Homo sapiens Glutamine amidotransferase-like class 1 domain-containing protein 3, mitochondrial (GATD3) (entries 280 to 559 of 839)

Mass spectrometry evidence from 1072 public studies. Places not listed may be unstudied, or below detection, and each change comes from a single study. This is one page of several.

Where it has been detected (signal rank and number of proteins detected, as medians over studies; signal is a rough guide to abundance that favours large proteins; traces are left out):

• SK-OV-3 cells | no. 800 of 3400 (6 studies, 220 to 2200)
• stem cell-derived cerebral organoids | no. 1000 of 5600 (1 study)
• LNCaP-abl cells | no. 590 of 1900 (1 study)
• HAP1 cells | no. 1100 of 6700 (8 studies, middle half 890 to 1800)
• anterior lens capsule | no. 1000 of 5500 (1 study)
• C3A cells | no. 810 of 3400 (1 study)
• THP-1 cells | no. 1000 of 5600 (10 studies, middle half 830 to 1200)
• bone marrow mesenchymal stromal cells | no. 1100 of 5800 (1 study)
• dental pulp | no. 410 of 870 (1 study)
• NCI-H660 cells | no. 1300 of 9500 (1 study)
• tonsil | no. 980 of 5000 (1 study)
• THP-1 cells (Homo sapiens with Semliki Forest virus) | no. 980 of 4900 (1 study)
• hESC-derived organoids | no. 1200 of 7200 (1 study)
• SK-N-SH cells (Homo sapiens with Severe acute respiratory syndrome coronavirus 2) | no. 950 of 4600 (1 study)
• thymus | no. 770 of 3100 (1 study)
• lung | no. 810 of 3400 (5 studies, 580 to 1200)
• T47D cells | no. 920 of 4300 (4 studies, 640 to 1600)
• terminal ileum | no. 550 of 1500 (1 study)
• NCI-H2030 cells | no. 1100 of 5600 (2 studies, 760 to 1400)
• Caco-2 cells (Homo sapiens with Severe acute respiratory syndrome coronavirus 2) | no. 1000 of 5100 (2 studies, 570 to 1400)
• H1688 cells | no. 660 of 2200 (1 study)
• differentiated SH-SY5Y cells | no. 520 of 1300 (1 study)
• SW1463 cells | no. 1300 of 8600 (1 study)
• HCC1937 cells | no. 920 of 4100 (1 study)
• bladder cancer cell lines | no. 1000 of 4900 (1 study)
• THP-1 macrophages | no. 950 of 4300 (6 studies, 450 to 2200)
• induced regulatory T cells | no. 850 of 3500 (1 study)
• pancreatic tumor | no. 730 of 2600 (3 studies, 620 to 1500)
• head and neck squamous cell carcinoma tumor | no. 1400 of 9200 (1 study)
• Mast97 cells | no. 1400 of 8700 (1 study)
• aortic valve | no. 900 of 3800 (1 study)
• dermal fibroblasts | no. 1100 of 5300 (8 studies, middle half 930 to 1900)
• NT2 cells | no. 1100 of 6100 (2 studies, 460 to 1800)
• skin-derived mast cells | no. 930 of 4100 (1 study)
• Hep3B2.1-7 cells | no. 1200 of 6600 (1 study)
• esophageal epithelium | no. 730 of 2500 (1 study)
• pluripotent stem cells | no. 1100 of 5600 (1 study)
• Jurkat cells | no. 1200 of 6300 (16 studies, middle half 950 to 1800)
• MAST109 cells | no. 1400 of 8700 (1 study)
• Ishikawa cells | no. 930 of 3900 (1 study)
• MIA PaCa-2 cells | no. 1100 of 5200 (9 studies, middle half 920 to 1200)
• RH36 cells | no. 980 of 4300 (1 study)
• intestinal epithelial cell monolayers | no. 1100 of 5500 (1 study)
• cortical organoids | no. 910 of 3600 (2 studies, 730 to 1100)
• KARPAS-45 cells | no. 890 of 3400 (1 study)
• amnion | no. 700 of 2100 (1 study)
• H9 embryonic stem cells | no. 1000 of 4600 (1 study)
• substantia nigra | no. 870 of 3200 (4 studies, 300 to 1700)
• A2780 cells | no. 1200 of 6100 (4 studies, 600 to 1800)
• HUVEC | no. 1200 of 6300 (6 studies, 590 to 1800)
• WaGa cells (Homo sapiens with Merkel cell polyomavirus) | no. 1000 of 4200 (1 study)
• CD8+ T cells | no. 790 of 2600 (3 studies, 310 to 1600)
• BT-474 cells | no. 1200 of 6100 (3 studies, 1000 to 1700)
• SW620 cells | no. 1300 of 6500 (5 studies, 1100 to 1900)
• SK-N-BE(2)-C cells | no. 1100 of 4700 (1 study)
• OMM2.5 cells | no. 900 of 3400 (1 study)
• olfactory mucosa | no. 900 of 3300 (1 study)
• BT40 cells | no. 1100 of 4600 (1 study)
• pancreatic neuroendocrine neoplasm | no. 1300 of 7000 (1 study)
• myotubes | no. 760 of 2300 (2 studies)
• CD8+ CAR-T cells | no. 1300 of 6400 (1 study)
• induced pluripotent stem cells | no. 1300 of 7000 (14 studies, middle half 1100 to 2000)
• brain parenchyma | no. 380 of 570 (1 study)
• MCF7-TR cells | no. 570 of 1300 (1 study)
• meningioma | no. 740 of 2100 (1 study)
• endothelial colony forming cells | no. 1500 of 8300 (1 study)
• H1975 cells | no. 880 of 3000 (1 study)
• fibroblasts | no. 1300 of 7000 (4 studies, 1100 to 2500)
• adrenal gland | no. 1300 of 6900 (2 studies, 1100 to 1600)
• jejunal mucosa | no. 1300 of 6400 (1 study)
• liver sinusoidal endothelial cells | no. 1300 of 6800 (1 study)
• BT-20 cells | no. 1300 of 6000 (2 studies, 1000 to 1500)
• HepG2 cells | no. 1300 of 6200 (13 studies, middle half 1100 to 1700)
• iPSC-derived cardiomyocyte differentiation culture | no. 1100 of 4400 (1 study)
• PL-21 cells | no. 1200 of 5700 (1 study)
• H1944 cells | no. 840 of 2700 (1 study)
• KM12C cells | no. 1300 of 6800 (1 study)
• GAMG cells | no. 1300 of 6600 (1 study)
• lung tumor | no. 1000 of 4100 (4 studies, 860 to 2400)
• C-28/I2 cells | no. 1000 of 3800 (1 study)
• KMS-34 cells | no. 1100 of 4700 (1 study)
• ABC-1 cells | no. 950 of 3300 (1 study)
• SK-N-BE(2) cells (Homo sapiens with Human alphaherpesvirus 3) | no. 1200 of 5600 (1 study)
• duodenum | no. 560 of 1200 (1 study)
• SK-MEL-239 cells | no. 1100 of 4700 (1 study)
• small intestine epithelium | no. 500 of 890 (1 study)
• embryonic stem cells | no. 1400 of 7200 (5 studies, 740 to 2400)
• HCT-15 cells | no. 1300 of 5900 (2 studies, 740 to 1800)
• pancreatic cancer cells | no. 1400 of 7000 (2 studies)
• MCF10A cells | no. 1200 of 4900 (6 studies, 930 to 1700)
• SW1990 cells | no. 1400 of 7000 (1 study)
• brain organoids (Homo sapiens with Oropouche virus) | no. 1200 of 5200 (1 study)
• HFFF2 cells (Homo sapiens with Human betaherpesvirus 5) | no. 1400 of 6800 (1 study)
• A431 cells | no. 1300 of 6200 (4 studies, 1200 to 1500)
• retinal pigment epithelium | no. 1400 of 7100 (1 study)
• bone marrow mesenchymal stem cells | no. 720 of 1700 (1 study)
• esophagus | no. 1200 of 4600 (4 studies, 640 to 1800)
• temporal cortex | no. 1100 of 4300 (1 study)
• pancreatic stellate cells | no. 560 of 1000 (1 study)
• NCI-H292 cells | no. 780 of 2000 (1 study)
• breast tumor | no. 970 of 3100 (6 studies, 360 to 2100)
• HSMM-C3 cells | no. 1100 of 4100 (1 study)
• infrarenal aorta | no. 840 of 2300 (1 study)
• melanoma cells | no. 1400 of 6100 (2 studies, 1100 to 1600)
• A549-ACE2 cells (Homo sapiens with Severe acute respiratory syndrome coronavirus 2) | no. 1300 of 5400 (2 studies, 1100 to 1500)
• SCaBER cells | no. 1300 of 5400 (1 study)
• ALL-SIL cells | no. 1000 of 3300 (1 study)
• testicular peritubular cells | no. 890 of 2600 (2 studies, 780 to 1000)
• circulating osteoprogenitor cells | no. 950 of 2900 (1 study)
• A431/CCKBR cells | no. 1100 of 3500 (1 study)
• A549 cells (Homo sapiens with Severe acute respiratory syndrome coronavirus 2) | no. 1100 of 4100 (4 studies, 860 to 1400)
• KURAMOCHI cells | no. 1300 of 5100 (1 study)
• skin | no. 780 of 1900 (6 studies, 420 to 1200)
• Caco-2 cells | no. 1200 of 4700 (4 studies, 330 to 2300)
• LM3 cells | no. 1300 of 5300 (1 study)
• HEK293T cells (Homo sapiens with Human immunodeficiency virus 1) | no. 540 of 890 (1 study)
• PC-3 and PC-3M cells | no. 940 of 2600 (1 study)
• RERF-LC-KJ cells | no. 1000 of 3300 (1 study)
• Huh7 cells (Homo sapiens with Severe acute respiratory syndrome coronavirus 2) | no. 1200 of 4200 (1 study)
• H460 cells | no. 1300 of 4800 (2 studies, 1200 to 1300)
• activated CD4+ T cells | no. 1100 of 3400 (1 study)
• articular chondrocytes | no. 1600 of 7200 (1 study)
• coronary artery endothelial cells | no. 1300 of 4700 (3 studies, 560 to 1500)
• ChiPS4 cells | no. 1100 of 3900 (1 study)
• A549-ACE2 cells | no. 1400 of 5400 (2 studies, 1100 to 1600)
• Panc-1 cells | no. 1400 of 5900 (5 studies, 1000 to 2400)
• thyroid | no. 810 of 1900 (2 studies, 550 to 1100)
• cytotrophoblast progenitor cells | no. 1000 of 2900 (1 study)
• OCI cells | no. 1000 of 2900 (1 study)
• OE19 cells | no. 1100 of 3200 (1 study)
• LPS141 cells | no. 1500 of 6600 (1 study)
• skull | no. 1200 of 4200 (2 studies, 690 to 1700)
• HFF-1 cells (Homo sapiens with Human betaherpesvirus 5) | no. 1300 of 5100 (1 study)
• KGN cells | no. 1200 of 4100 (3 studies, 1100 to 1400)
• monocytes (Homo sapiens with Zika virus) | no. 1000 of 2800 (1 study)
• ascending colon | no. 900 of 2300 (1 study)
• C1R cells | no. 900 of 2200 (1 study)
• amniotic fluid cells | no. 990 of 2700 (1 study)
• meninges | no. 1000 of 2800 (2 studies, 740 to 1300)
• femoral artery | no. 1200 of 3600 (1 study)
• induced neurons | no. 1500 of 5900 (3 studies, 510 to 1900)
• H226 cells | no. 1100 of 3100 (1 study)
• iPSC-derived retinal pigment epithelium | no. 1700 of 7600 (1 study)
• jejunal enteroids | no. 1600 of 6700 (1 study)
• dental pulp stem cells | no. 1300 of 4400 (1 study)
• SCC-25 cells | no. 1100 of 3300 (1 study)
• HPAF-II cells | no. 930 of 2300 (2 studies, 570 to 1300)
• dermal lymphatic endothelial cells | no. 1300 of 4600 (1 study)
• A549-ACE2 cells (Homo sapiens with Severe acute respiratory syndrome-related coronavirus) | no. 1500 of 5700 (1 study)
• MKN cells | no. 910 of 2200 (1 study)
• keratinocytes | no. 1300 of 4200 (5 studies, 870 to 2000)
• NCI-H1975 cells | no. 1400 of 5500 (2 studies, 1400 to 1500)
• skin fibroblasts | no. 1200 of 3800 (7 studies, 860 to 2500)
• HD-MB03 cells | no. 1300 of 4300 (2 studies)
• macrophages | no. 1200 of 3900 (1 study)
• NCI-H929 cells | no. 1800 of 8500 (1 study)
• teratoma | no. 1200 of 3400 (1 study)
• OVSAHO cells | no. 1400 of 5000 (1 study)
• 2102Ep cells | no. 1100 of 3200 (1 study)
• MDA-MB-415 cells | no. 1300 of 4000 (1 study)
• WI-38 cells | no. 1000 of 2500 (1 study)
• 293T cells | no. 1100 of 3200 (1 study)
• ileum | no. 1200 of 3500 (1 study)
• air-liquid interface bronchial epithelial cultures (Homo sapiens with Rhinovirus C) | no. 880 of 1900 (1 study)
• U251 cells | no. 1500 of 5400 (3 studies, 1200 to 1800)
• colon cancer cells | no. 1600 of 6100 (1 study)
• HCT116 cells | no. 1300 of 4400 (26 studies, middle half 980 to 1600)
• mesenchymal stem cells | no. 1200 of 3300 (3 studies, 1100 to 1500)
• glioblastoma cells | no. 1200 of 3600 (5 studies, 440 to 2000)
• differentiated neurons | no. 1100 of 3200 (1 study)
• organotypic epidermis | no. 1700 of 6700 (1 study)
• H292 cells | no. 830 of 1700 (1 study)
• RD cells | no. 1800 of 7700 (2 studies)
• fibroblasts (Homo sapiens with human cytomegalovirus) | no. 1700 of 6600 (1 study)
• urothelial cells | no. 1800 of 7500 (1 study)
• PANC-1 and stellate cell co-culture | no. 960 of 2200 (1 study)
• patient-derived tumoroids | no. 1700 of 6600 (1 study)
• craniopharyngioma | no. 1200 of 3600 (1 study)
• sural nerve | no. 630 of 920 (1 study)
• NIH:OVCAR-3 cells | no. 1500 of 4900 (1 study)
• HepAD38 cells | no. 1400 of 4400 (1 study)
• umbilical vein endothelial cells | no. 1300 of 4100 (6 studies, 1000 to 1800)
• cardiac fibroblasts | no. 1200 of 3200 (2 studies, 1000 to 1300)
• midbrain organoids | no. 1000 of 2500 (1 study)
• A549 cells | no. 1600 of 6200 (19 studies, middle half 950 to 2100)
• SW480 cells | no. 1700 of 6900 (5 studies, 990 to 2000)
• RKO cells | no. 1600 of 5900 (3 studies, 1400 to 4100)
• glioblastoma stem cells | no. 1100 of 2900 (2 studies, 860 to 1400)
• WM239A cells | no. 1800 of 7200 (1 study)
• P12-ICHIKAWA cells | no. 1200 of 3300 (1 study)
• lung airway cells | no. 800 of 1500 (1 study)
• A549 cells (Homo sapiens with Influenza A virus) | no. 1600 of 5600 (3 studies, 1200 to 1700)
• HMEC-1 cells | no. 1200 of 3300 (1 study)
• LS1034 cells | no. 1900 of 7900 (1 study)
• JJN-3 cells | no. 1900 of 8400 (1 study)
• skeletal muscle myotubes | no. 1300 of 3600 (1 study)
• N/TERT keratinocytes | no. 1500 of 4700 (1 study)
• urothelial cells (Homo sapiens with BK polyomavirus) | no. 1800 of 7500 (1 study)
• HFFF-TERT fibroblasts (Homo sapiens with Vaccinia virus) | no. 1800 of 6900 (2 studies, 1500 to 2100)
• HFF-1 cells | no. 1500 of 4700 (4 studies, 1100 to 1800)
• T-ALL cells | no. 980 of 2100 (1 study)
• carotid atherosclerotic plaque | no. 1200 of 3000 (2 studies, 620 to 1700)
• 143B cells | no. 1400 of 4500 (1 study)
• LOUCY cells | no. 1300 of 3600 (1 study)
• UPMD2 cells | no. 1200 of 3200 (1 study)
• thrombus | no. 910 of 1800 (2 studies, 800 to 1000)
• lymphoblastoid cells | no. 1300 of 3600 (2 studies, 1200 to 1400)
• ACH-3P cells | no. 1100 of 2600 (1 study)
• HFFF-TERT fibroblasts | no. 1800 of 6900 (2 studies, 1300 to 2300)
• RPE1 cells | no. 1400 of 3800 (4 studies, 1200 to 1700)
• HSB-2 cells | no. 1300 of 3300 (1 study)
• H1299 cells | no. 1700 of 5900 (2 studies, 750 to 2700)
• sputum | no. 1100 of 2200 (2 studies, 1000 to 1100)
• neural stem cell spheroids | no. 1200 of 2600 (1 study)
• MOLT-16 cells | no. 1300 of 3400 (1 study)
• H4 neuroglioma cells | no. 1300 of 3500 (1 study)
• iPSC-derived skeletal muscle cells | no. 780 of 1200 (1 study)
• A375 cells | no. 1700 of 5500 (10 studies, middle half 1200 to 1900)
• renal proximal tubular epithelial cells (Homo sapiens with BK polyomavirus) | no. 2000 of 7500 (1 study)
• HT-29 cells | no. 1900 of 7100 (6 studies, 1300 to 3400)
• DLD-1 cells | no. 1900 of 6600 (5 studies, 630 to 4000)
• THP-1 macrophages (Homo sapiens with Vaccinia virus) | no. 1900 of 7200 (1 study)
• metastatic tumor | no. 1000 of 2100 (1 study)
• endometrial stromal cells | no. 820 of 1300 (1 study)
• myoblasts | no. 1200 of 2700 (2 studies, 850 to 1500)
• renal proximal tubular epithelial cells | no. 2000 of 7500 (1 study)
• SiHa cells (Homo sapiens with Human papillomavirus type 16) | no. 1400 of 3900 (1 study)
• SK-MEL-147 cells | no. 2100 of 8000 (1 study)
• OVCAR-8 cells | no. 1900 of 6600 (1 study)
• iPS cells | no. 1400 of 3400 (5 studies, 770 to 1800)
• bone marrow reticulocytes | no. 980 of 1700 (1 study)
• epithelial cells | no. 1300 of 2900 (1 study)
• embryoid bodies | no. 2000 of 7200 (1 study)
• U2OS cells | no. 1700 of 5400 (15 studies, middle half 1500 to 2300)
• HFE cells | no. 970 of 1700 (1 study)
• aortic smooth muscle cells | no. 1700 of 5300 (1 study)
• lung alveoli | no. 980 of 1700 (1 study)
• CCRF-CEM cells | no. 1400 of 3600 (1 study)
• A549 cells (Homo sapiens with Influenza B virus) | no. 1800 of 5300 (1 study)
• T24 cells | no. 1900 of 6400 (2 studies, 1600 to 2300)
• PEER cells | no. 1400 of 3400 (1 study)
• QBI-293 cells | no. 2000 of 7000 (1 study)
• iPSC-derived midbrain progenitor cells | no. 2000 of 6700 (1 study)
• CD4+ T cells | no. 2100 of 7700 (3 studies, 860 to 3000)
• neural progenitor cells | no. 1700 of 4700 (2 studies, 1500 to 1900)
• blood neutrophils | no. 1600 of 4100 (5 studies, 1300 to 2100)
• MFM223 and MDA-MB-231 cells | no. 2000 of 6900 (1 study)
• Huh7 cells | no. 1900 of 6200 (5 studies, 580 to 2200)
• Panc 10.05 cells | no. 1800 of 5500 (1 study)
• HSC-6 cells | no. 1400 of 3200 (1 study)
• SKOV3-IP1 cells | no. 2000 of 6300 (1 study)
• podocytes | no. 1300 of 2700 (2 studies, 1100 to 1500)
• LS174T cells | no. 1700 of 4700 (2 studies, 1700 to 1800)
• intrahepatic cholangiocarcinoma cell lines | no. 1300 of 2700 (1 study)
• NCI-H1568 cells | no. 2100 of 7200 (1 study)
• DU145 cells | no. 2000 of 6200 (2 studies, 1500 to 2500)
• bone marrow mesenchymal progenitor cells | no. 1500 of 3500 (1 study)
• NCI-H838 cells | no. 1400 of 3100 (1 study)
• EA.hy926 cells | no. 2300 of 7900 (2 studies, 1900 to 2600)
• bronchial epithelial cells | no. 1700 of 4600 (2 studies, 1700 to 1800)
• MNT-1 cells | no. 2000 of 5800 (2 studies, 1700 to 2200)
• IMR-90 cells | no. 2400 of 8500 (1 study)
• HBEC3-KT cells | no. 1800 of 4600 (1 study)
• SW48 cells | no. 1500 of 3400 (1 study)
• trophectoderm stem cells | no. 1400 of 3000 (1 study)
• myoblasts (Homo sapiens with Zika virus) | no. 1500 of 3300 (1 study)
• intracellular in epithelial cells (Pseudomonas aeruginosa with Homo sapiens) | no. 1700 of 4200 (1 study)
• bronchial epithelial cells (Homo sapiens with Severe acute respiratory syndrome-related coronavirus) | no. 1900 of 5400 (1 study)
• HPB-ALL cells | no. 1500 of 3200 (1 study)
• KBM-7 cells | no. 2300 of 7500 (1 study)
• AC16 cells (Homo sapiens with Severe acute respiratory syndrome coronavirus 2) | no. 1700 of 4400 (1 study)
• HCA2 fibroblasts | no. 1200 of 2000 (1 study)
• A375R cells | no. 2000 of 5600 (1 study)
• stratum corneum | no. 1600 of 3500 (1 study)
• AsPC-1 cells | no. 1700 of 4000 (3 studies, 1400 to 1700)
• SF188 cells | no. 1400 of 2800 (1 study)
• MDA-MB-231 cells | no. 1700 of 4000 (23 studies, middle half 1400 to 2000)
• A549-hACE2 cells | no. 2200 of 6700 (1 study)
• SNU-423 cells | no. 2200 of 6600 (1 study)
• HFFF-TERT fibroblasts (Homo sapiens with Human betaherpesvirus 5) | no. 2300 of 7000 (2 studies, 1800 to 2700)